== slif (LD37241p) in Drosophila melanogaster [Q9VNP7] ==

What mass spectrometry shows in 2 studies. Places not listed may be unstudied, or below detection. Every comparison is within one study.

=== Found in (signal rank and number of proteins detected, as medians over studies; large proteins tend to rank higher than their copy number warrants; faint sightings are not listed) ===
• larva [rank 3000 of 5000 (1 study)]

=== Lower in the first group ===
• P. entomophila infection (6 h) vs uninfected [dissected guts of adult male Drosophila melanogaster]: 1.5x (n=5)
• P. entomophila infection (16 h) vs uninfected [dissected guts of adult male Drosophila melanogaster]: 2.3x (n=5)
• P. entomophila infection (16 h) vs uninfected [dissected guts of adult female Drosophila melanogaster]: 5.4x (n=5)